**psc3, Cohesin subunit psc3 in Schizosaccharomyces pombe [O13816]**

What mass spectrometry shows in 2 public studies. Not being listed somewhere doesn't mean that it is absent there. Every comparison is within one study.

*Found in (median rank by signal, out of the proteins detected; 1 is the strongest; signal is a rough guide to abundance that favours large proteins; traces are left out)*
  cultured cells	rank 2300 of 3600 (1 study)

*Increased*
  phosphate-free medium for 8 h vs before starvation — Schizosaccharomyces pombe whole-cell lysates — 1.4-fold
  phosphate-free medium for 12 h vs before starvation — Schizosaccharomyces pombe whole-cell lysates — 1.5-fold
  phosphate-free medium for 24 h vs before starvation — Schizosaccharomyces pombe whole-cell lysates — 1.5-fold